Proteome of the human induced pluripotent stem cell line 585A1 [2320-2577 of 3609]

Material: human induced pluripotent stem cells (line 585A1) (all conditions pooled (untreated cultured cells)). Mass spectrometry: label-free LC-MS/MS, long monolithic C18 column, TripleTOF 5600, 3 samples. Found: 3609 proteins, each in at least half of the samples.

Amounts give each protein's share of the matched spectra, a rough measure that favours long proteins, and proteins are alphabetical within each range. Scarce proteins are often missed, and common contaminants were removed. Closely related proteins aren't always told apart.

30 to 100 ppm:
- Activator of basal transcription 1 (ABT1) [Q9ULW3]
- Lysosomal acid phosphatase (ACP2) [P11117]
- Adhesion G protein-coupled receptor L2 (ADGRL2) [O95490]
- 1-acyl-sn-glycerol-3-phosphate acyltransferase alpha (AGPAT1) [Q99943]
- A-kinase anchor protein 1, mitochondrial (AKAP1) [Q92667]
- A-kinase anchor protein 9 (AKAP9) [Q99996]
- GDP-Man:Man(3)GlcNAc(2)-PP-Dol alpha-1,2-mannosyltransferase (ALG11) [Q2TAA5]
- Dolichyl pyrophosphate Man9GlcNAc2 alpha-1,3-glucosyltransferase (ALG6) [Q9Y672]
- AP-2 complex subunit sigma (AP2S1) [P53680]
- Armadillo repeat-containing protein 10 (ARMC10) [Q8N2F6]
- Activating signal cointegrator 1 complex subunit 2 (ASCC2) [Q9H1I8]
- V-type proton ATPase subunit E 1 (ATP6V1E1) [P36543]
- V-type proton ATPase subunit H (ATP6V1H) [Q9UI12]
- Transcriptional regulator ATRX (ATRX) [P46100]
- Bcl-2-like protein 13 (BCL2L13) [Q9BXK5]
- Dehydrogenase/reductase SDR family member 6 (BDH2) [Q9BUT1]
- BH3-interacting domain death agonist (BID) [P55957]
- Dual E2 ubiquitin-conjugating enzyme/E3 ubiquitin-protein ligase BIRC6 (BIRC6) [Q9NR09]
- RecQ-like DNA helicase BLM (BLM) [P54132]
- BUD13 homolog (BUD13) [Q9BRD0]
- CaM kinase-like vesicle-associated protein (CAMKV) [Q8NCB2]
- Cell division cycle protein 27 homolog (CDC27) [P30260]
- Cyclin-dependent kinase 12 (CDK12) [Q9NYV4]
- Cyclin-dependent kinase 7 (CDK7) [P50613]
- Ceramide transfer protein (CERT1) [Q9Y5P4]
- Chromatin assembly factor 1 subunit B (CHAF1B) [Q13112]
- Serine/threonine-protein kinase Chk1 (CHEK1) [O14757]
- Chromosome transmission fidelity protein 18 homolog (CHTF18) [Q8WVB6]
- Anamorsin (CIAPIN1) [Q6FI81]
- Lipid scramblase CLPTM1L (CLPTM1L) [Q96KA5]
- CCR4-NOT transcription complex subunit 10 (CNOT10) [Q9H9A5]
- Cytochrome c oxidase assembly factor 7 (COA7) [Q96BR5]
- Conserved oligomeric Golgi complex subunit 5 (COG5) [Q9UP83]
- COP9 signalosome complex subunit 3 (COPS3) [Q9UNS2]
- Carbamoyl-phosphate synthase [ammonia], mitochondrial (CPS1) [P31327]
- Protein disulfide isomerase CRELD2 (CRELD2) [Q6UXH1]
- Transcriptional repressor CTCF (CTCF) [P49711]
- CTD small phosphatase-like protein 2 (CTDSPL2) [Q05D32]
- Cullin-2 (CUL2) [Q13617]
- CYFIP-related Rac1 interactor B (CYRIB) [Q9NUQ9]
- Death-associated protein kinase 3 (DAPK3) [O43293]
- m7GpppX diphosphatase (DCPS) [Q96C86]
- Dynactin subunit 3 (DCTN3) [O75935]
- ATP-dependent DNA helicase DDX31 (DDX31) [Q9H8H2]
- Probable ATP-dependent RNA helicase DDX49 (DDX49) [Q9Y6V7]
- Deubiquitinase DESI2 (DESI2) [Q9BSY9]
- Dihydroorotate dehydrogenase (quinone), mitochondrial (DHODH) [Q02127]
- ATP-dependent RNA helicase DHX33 (DHX33) [Q9H6R0]
- Endoribonuclease Dicer (DICER1) [Q9UPY3]
- Death-inducer obliterator 1 (DIDO1) [Q9BTC0]
- Dr1-associated corepressor (DRAP1) [Q14919]
- Developmentally-regulated GTP-binding protein 2 (DRG2) [P55039]
- Thymidylate kinase (DTYMK) [P23919]
- 3-beta-hydroxysteroid-Delta(8),Delta(7)-isomerase (EBP) [Q15125]
- Ethylmalonyl-CoA decarboxylase (ECHDC1) [Q9NTX5]
- Enhancer of mRNA-decapping protein 3 (EDC3) [Q96F86]
- Early endosome antigen 1 (EEA1) [Q15075]
- Elongation factor-like GTPase 1 (EFL1) [Q7Z2Z2]
- Zinc phosphodiesterase ELAC protein 2 (ELAC2) [Q9BQ52]
- Elongator complex protein 2 (ELP2) [Q6IA86]
- Transcription and mRNA export factor ENY2 (ENY2) [Q9NPA8]
- Histone acetyltransferase p300 (EP300) [Q09472]
- Epidermal growth factor receptor substrate 15-like 1 (EPS15L1) [Q9UBC2]
- Ergosterol biosynthetic protein 28 homolog (ERG28) [Q9UKR5]
- Persulfide dioxygenase ETHE1, mitochondrial (ETHE1) [O95571]
- Exonuclease 3'-5' domain-containing protein 2 (EXD2) [Q9NVH0]
- Exocyst complex component 2 (EXOC2) [Q96KP1]
- Exostosin-like 2 (EXTL2) [Q9UBQ6]
- FAST kinase domain-containing protein 5, mitochondrial (FASTKD5) [Q7L8L6]
- Plasma alpha-L-fucosidase (FUCA2) [Q9BTY2]
- Glutamyl-tRNA(Gln) amidotransferase subunit B, mitochondrial (GATB) [O75879]
- Gap junction alpha-1 protein (GJA1) [P17302]
- Guanine nucleotide-binding protein subunit alpha-11 (GNA11) [P29992]
- Guanine nucleotide-binding protein G(o) subunit alpha (GNAO1) [P09471]
- Guanine nucleotide-binding protein-like 1 (GNL1) [P36915]
- Dihydroxyacetone phosphate acyltransferase (GNPAT) [O15228]
- Golgin subfamily A member 4 (GOLGA4) [Q13439]
- Golgin subfamily A member 5 (GOLGA5) [Q8TBA6]
- Alanine aminotransferase 2 (GPT2) [Q8TD30]
- Growth factor receptor-bound protein 2 (GRB2) [P62993]
- General transcription factor IIH subunit 4 (GTF2H4) [Q92759]
- Translation factor GUF1, mitochondrial (GUF1) [Q8N442]
- Glycogen [starch] synthase, muscle (GYS1) [P13807]
- Histone deacetylase 3 (HDAC3) [O15379]
- Heme-binding protein 1 (HEBP1) [Q9NRV9]
- Helicase-like transcription factor (HLTF) [Q14527]
- High mobility group protein 20A (HMG20A) [Q9NP66]
- Hydroxymethylglutaryl-CoA lyase, mitochondrial (HMGCL) [P35914]
- Heme oxygenase 1 (HMOX1) [P09601]
- Immediate early response 3-interacting protein 1 (IER3IP1) [Q9Y5U9]
- Inner centromere protein (INCENP) [Q9NQS7]
- Inverted formin-2 (INF2) [Q27J81]
- Integrator complex subunit 11 (INTS11) [Q5TA45]
- Integrator complex subunit 7 (INTS7) [Q9NVH2]
- Integrin alpha-V (ITGAV) [P06756]
- Inosine triphosphate pyrophosphatase (ITPA) [Q9BY32]
- 3-ketodihydrosphingosine reductase (KDSR) [Q06136]
- Kynurenine--oxoglutarate transaminase 3 (KYAT3) [Q6YP21]
- Serine beta-lactamase-like protein LACTB, mitochondrial (LACTB) [P83111]
- Inner nuclear membrane protein Man1 (LEMD3) [Q9Y2U8]
- Leukocyte receptor cluster member 8 (LENG8) [Q96PV6]
- RNA polymerase-associated protein LEO1 (LEO1) [Q8WVC0]
- Protein lin-28 homolog B (LIN28B) [Q6ZN17]
- Protein lin-7 homolog A (LIN7A) [O14910]
- Lysosomal acid lipase/cholesteryl ester hydrolase (LIPA) [P38571]
- Lethal(2) giant larvae protein homolog 1 (LLGL1) [Q15334]
- VIP36-like protein (LMAN2L) [Q9H0V9]
- U6 snRNA-associated Sm-like protein LSm1 (LSM1) [O15116]
- Protein LSM12 (LSM12) [Q3MHD2]
- Protein LSM14 homolog A (LSM14A) [Q8ND56]
- U6 snRNA-associated Sm-like protein LSm4 (LSM4) [Q9Y4Z0]
- U6 snRNA-associated Sm-like protein LSm7 (LSM7) [Q9UK45]
- Putative RNA-binding protein Luc7-like 1 (LUC7L) [Q9NQ29]
- Lysophospholipase-like protein 1 (LYPLAL1) [Q5VWZ2]
- ADP-ribose glycohydrolase MACROD1 (MACROD1) [Q9BQ69]
- Mitotic spindle assembly checkpoint protein MAD2B (MAD2L2) [Q9UI95]
- Dual specificity mitogen-activated protein kinase kinase 2 (MAP2K2) [P36507]
- Mini-chromosome maintenance complex-binding protein (MCMBP) [Q9BTE3]
- Mapk-regulated corepressor-interacting protein 1 (MCRIP1) [C9JLW8]
- Menin (MEN1) [O00255]
- N(6)-adenosine-methyltransferase catalytic subunit METTL3 (METTL3) [Q86U44]
- Major facilitator superfamily domain-containing protein 10 (MFSD10) [Q14728]
- Calcium uptake protein 2, mitochondrial (MICU2) [Q8IYU8]
- Large ribosomal subunit protein uL3m (MRPL3) [P09001]
- Large ribosomal subunit protein mL49 (MRPL49) [Q13405]
- Large ribosomal subunit protein mL53 (MRPL53) [Q96EL3]
- Large ribosomal subunit protein mL62 (MRPL58) [Q14197]
- Large ribosomal subunit protein bL9m (MRPL9) [Q9BYD2]
- Small ribosomal subunit protein mS35 (MRPS35) [P82673]
- Small ribosomal subunit protein uS5m (MRPS5) [P82675]
- Poly(A) RNA polymerase, mitochondrial (MTPAP) [Q9NVV4]
- H/ACA ribonucleoprotein complex non-core subunit NAF1 (NAF1) [Q96HR8]
- Condensin complex subunit 2 (NCAPH) [Q15003]
- NADH dehydrogenase [ubiquinone] 1 alpha subcomplex subunit 12 (NDUFA12) [Q9UI09]
- NADH dehydrogenase [ubiquinone] 1 alpha subcomplex subunit 7 (NDUFA7) [O95182]
- NADH dehydrogenase [ubiquinone] 1 beta subcomplex subunit 4 (NDUFB4) [O95168]
- NIF3-like protein 1 (NIF3L1) [Q9GZT8]
- Protein NipSnap homolog 3A (NIPSNAP3A) [Q9UFN0]
- Nitric oxide synthase-interacting protein (NOSIP) [Q9Y314]
- Nuclear protein localization protein 4 homolog (NPLOC4) [Q8TAT6]
- 5'(3')-deoxyribonucleotidase, cytosolic type (NT5C) [Q8TCD5]
- ADP-ribose glycohydrolase OARD1 (OARD1) [Q9Y530]
- Occludin (OCLN) [Q16625]
- Oxysterol-binding protein-related protein 9 (OSBPL9) [Q96SU4]
- Polyadenylate-binding protein-interacting protein 1 (PAIP1) [Q9H074]
- Protein PALS1 (PALS1) [Q8N3R9]
- Mitochondrial import inner membrane translocase subunit TIM16 (PAM16) [Q9Y3D7]
- Poly(A) polymerase alpha (PAPOLA) [P51003]
- Poly [ADP-ribose] polymerase 2 (PARP2) [Q9UGN5]
- Prenylcysteine oxidase 1-like (PCYOX1L) [Q8NBM8]
- Programmed cell death protein 10 (PDCD10) [Q9BUL8]
- Phosducin-like protein 3 (PDCL3) [Q9H2J4]
- PDZ and LIM domain protein 5 (PDLIM5) [Q96HC4]
- Astrocytic phosphoprotein PEA-15 (PEA15) [Q15121]
- Peflin (PEF1) [Q9UBV8]
- Prefoldin subunit 2 (PFDN2) [Q9UHV9]
- Prefoldin subunit 4 (PFDN4) [Q9NQP4]
- Profilin-2 (PFN2) [P35080]
- 6-phosphogluconolactonase (PGLS) [O95336]
- PHD finger protein 14 (PHF14) [O94880]
- 14 kDa phosphohistidine phosphatase (PHPT1) [Q9NRX4]
- GPI-anchor transamidase (PIGK) [Q92643]
- Peroxisomal sarcosine oxidase (PIPOX) [Q9P0Z9]
- Perilipin-2 (PLIN2) [Q99541]
- Plexin-B2 (PLXNB2) [O15031]
- Patatin-like phospholipase domain-containing protein 6 (PNPLA6) [Q8IY17]
- GDP-fucose protein O-fucosyltransferase 1 (POFUT1) [Q9H488]
- Protein O-glucosyltransferase 1 (POGLUT1) [Q8NBL1]
- DNA polymerase delta subunit 2 (POLD2) [P49005]
- DNA-directed RNA polymerase I subunit RPA34 (POLR1G) [O15446]
- DNA-directed RNA polymerase II subunit RPB9 (POLR2I) [P36954]
- DNA-directed RNA polymerase III subunit RPC3 (POLR3C) [Q9BUI4]
- Serum paraoxonase/arylesterase 2 (PON2) [Q15165]
- Ribonucleases P/MRP protein subunit POP1 (POP1) [Q99575]
- POU domain, class 2, transcription factor 1 (POU2F1) [P14859]
- Protein phosphatase 3 catalytic subunit alpha (PPP3CA) [Q08209]
- Peptidylprolyl isomerase domain and WD repeat-containing protein 1 (PPWD1) [Q96BP3]
- Polyglutamine-binding protein 1 (PQBP1) [O60828]
- cAMP-dependent protein kinase catalytic subunit alpha (PRKACA) [P17612]
- Prominin-1 (PROM1) [O43490]
- Pre-mRNA-splicing factor 38B (PRPF38B) [Q5VTL8]
- Tyrosine-protein phosphatase non-receptor type 2 (PTPN2) [P17706]
- Glutaminyl-peptide cyclotransferase-like protein (QPCTL) [Q9NXS2]
- Queuine tRNA-ribosyltransferase accessory subunit 2 (QTRT2) [Q9H974]
- Ras-related protein Rab-13 (RAB13) [P51153]
- Ras-related protein Rab-1B (RAB1B) [Q9H0U4]
- Rab3 GTPase-activating protein catalytic subunit (RAB3GAP1) [Q15042]
- Ras-related protein Rab-4A (RAB4A) [P20338]
- Rac GTPase-activating protein 1 (RACGAP1) [Q9H0H5]
- Ran-binding protein 3 (RANBP3) [Q9H6Z4]
- Putative RNA-binding protein 15B (RBM15B) [Q8NDT2]
- Probable RNA-binding protein 19 (RBM19) [Q9Y4C8]
- RNA-binding protein 5 (RBM5) [P52756]
- RNA-binding protein 6 (RBM6) [P78332]
- RNA-binding protein 7 (RBM7) [Q9Y580]
- CAAX prenyl protease 2 (RCE1) [Q9Y256]
- Reticulophagy regulator 3 (RETREG3) [Q86VR2]
- RAD50-interacting protein 1 (RINT1) [Q6NUQ1]
- E3 ubiquitin-protein ligase RING2 (RNF2) [Q99496]
- Aminopeptidase B (RNPEP) [Q9H4A4]
- Rho-associated protein kinase 2 (ROCK2) [O75116]
- Large ribosomal subunit protein eL29 (RPL29) [P47914]
- Ribonuclease P protein subunit p14 (RPP14) [O95059]
- Ribonucleoside-diphosphate reductase subunit M2 B (RRM2B) [Q7LG56]
- RRP15-like protein (RRP15) [Q9Y3B9]
- Protein S100-A13 (S100A13) [Q99584]
- Protein SAAL1 (SAAL1) [Q96ER3]
- Protein SCAF11 (SCAF11) [Q99590]
- Secretory carrier-associated membrane protein 1 (SCAMP1) [O15126]
- Stearoyl-CoA desaturase (SCD) [O00767]
- Syntenin-1 (SDCBP) [O00560]
- Protein transport protein Sec24A (SEC24A) [O95486]
- Protein transport protein Sec61 subunit beta (SEC61B) [P60468]
- Protein sel-1 homolog 1 (SEL1L) [Q9UBV2]
- Actin-histidine N-methyltransferase (SETD3) [Q86TU7]
- Sigma non-opioid intracellular receptor 1 (SIGMAR1) [Q99720]
- Spindle and kinetochore-associated protein 3 (SKA3) [Q8IX90]
- SLC35A4 upstream open reading frame protein (SLC35A4) [L0R6Q1]
- Large neutral amino acids transporter small subunit 1 (SLC7A5) [Q01650]
- Survival motor neuron protein (SMN1) [Q16637]
- Sorting nexin-27 (SNX27) [Q96L92]
- SPATS2-like protein (SPATS2L) [Q9NUQ6]
- Spindlin-1 (SPIN1) [Q9Y657]
- Squalene monooxygenase (SQLE) [Q14534]
- Signal recognition particle 19 kDa protein (SRP19) [P09132]
- SRSF protein kinase 1 (SRPK1) [Q96SB4]
- SRSF protein kinase 2 (SRPK2) [P78362]
- Cohesin subunit SA-1 (STAG1) [Q8WVM7]
- Surfeit locus protein 6 (SURF6) [O75683]
- Synaptotagmin-6 (SYT6) [Q5T7P8]
- Translational activator of cytochrome c oxidase 1 (TACO1) [Q9BSH4]
- TATA-binding protein-associated factor 2N (TAF15) [Q92804]
- Transcription initiation factor TFIID subunit 9B (TAF9B) [Q9HBM6]
- Transducin beta-like protein 2 (TBL2) [Q9Y4P3]
- Telomere length regulation protein TEL2 homolog (TELO2) [Q9Y4R8]
- THO complex subunit 7 (THOC7) [Q6I9Y2]
- Mitochondrial import inner membrane translocase subunit Tim17-B (TIMM17B) [O60830]
- Transmembrane protein 11, mitochondrial (TMEM11) [P17152]
- Transmembrane protein 205 (TMEM205) [Q6UW68]
- Protein disulfide-isomerase TMX3 (TMX3) [Q96JJ7]
- Thioredoxin-related transmembrane protein 4 (TMX4) [Q9H1E5]
- Tumor protein D52 (TPD52) [P55327]
- Trafficking protein particle complex subunit 11 (TRAPPC11) [Q7Z392]
- E3 ubiquitin-protein ligase TRIM33 (TRIM33) [Q9UPN9]
- Tripartite motif-containing protein 59 (TRIM59) [Q8IWR1]
- tRNA (adenine(58)-N(1))-methyltransferase non-catalytic subunit TRM6 (TRMT6) [Q9UJA5]
- Gamma-tubulin complex component 2 (TUBGCP2) [Q9BSJ2]
- Gamma-tubulin complex component 3 (TUBGCP3) [Q96CW5]
- Uveal autoantigen with coiled-coil domains and ankyrin repeats (UACA) [Q9BZF9]
- (E3-independent) E2 ubiquitin-conjugating enzyme (UBE2O) [Q9C0C9]
- Ubiquitin-conjugating enzyme E2 variant 2 (UBE2V2) [Q15819]
- Ubiquitin-protein ligase E3A (UBE3A) [Q05086]
- 2-hydroxyacylsphingosine 1-beta-galactosyltransferase (UGT8) [Q16880]
- Ubiquitin carboxyl-terminal hydrolase 48 (USP48) [Q86UV5]
- Tyrosine-protein kinase Yes (YES1) [P07947]
- YTH domain-containing family protein 3 (YTHDF3) [Q7Z739]
- Zinc finger CCCH domain-containing protein 11A (ZC3H11A) [O75152]
- Zinc finger protein ZIC 2 (ZIC2) [O95409]